# Caenorhabditis elegans gst-10 (Glutathione S-transferase P 10)

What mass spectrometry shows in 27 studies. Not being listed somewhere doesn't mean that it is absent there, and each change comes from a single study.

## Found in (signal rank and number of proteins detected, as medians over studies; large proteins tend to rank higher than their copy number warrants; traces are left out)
dauer larva  #67 of 3100 (1 study)
larva  #230 of 3300 (1 study)
young adult  #460 of 4900 (3 studies, 380 to 1700)
gonad  #430 of 2500 (1 study)
whole body  #650 of 3300 (8 studies, middle half 470 to 830)
L4 larva  #510 of 1700 (1 study)
whole animal  #860 of 4700 (4 studies, 700 to 1000)
whole organism  #910 of 4100 (6 studies, 420 to 1600)
adult worm  #950 of 2100 (1 study)
intestine  #980 of 2100 (1 study)

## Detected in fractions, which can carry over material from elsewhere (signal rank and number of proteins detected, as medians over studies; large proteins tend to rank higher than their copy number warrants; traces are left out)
whole animal, insoluble fraction  #640 of 3900 (1 study)

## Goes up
adult day 5 vs adult day 1 [single whole adult Caenorhabditis elegans worms]: 2.1× (n=11)
added Sip1 vs no added chaperone [insoluble fraction of lysate from non-synchronized hsp-17 deletion Caenorhabditis elegans heated at 37 °C]: 2.2× (n=4)
daf-2(e1370) vs wild type, both at day 15 of adulthood [whole adult C. elegans worms]: 2× (n=4)

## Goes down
adult day 10 vs adult day 1 [single whole adult Caenorhabditis elegans worms]: 1.7× (n=10)
adult day 10 vs adult day 5 [single whole adult Caenorhabditis elegans worms]: 3.7× (n=10)
L3 larvae (exiting dauer) vs dauer larvae [whole daf-2(e1370) mutant Caenorhabditis elegans larvae]: 3× (n=3)
day 6 vs day 0, wild type [insoluble protein aggregates from Caenorhabditis elegans]: 10× (n=3)
day 15 vs day 1 of adulthood, wild type [whole adult C. elegans worms]: 1.6× (n=4)
ncl-1 RNAi vs control RNAi at adult day 2 [whole adult Caenorhabditis elegans worms fed E. coli HT115]: 1.6× (n=5)
ncl-1 RNAi vs control RNAi at adult day 12 [whole adult Caenorhabditis elegans worms fed E. coli HT115]: 1.6× (n=5)
adult day 12 vs adult day 2, both control RNAi [whole adult Caenorhabditis elegans worms fed E. coli HT115]: 3.1× (n=5)
200 µg/mL silica nanoparticles vs water mock control [whole 4-day-old adult Caenorhabditis elegans EG1285 unc-47p::GFP GABAergic reporter worms]: 2.4× (n=6)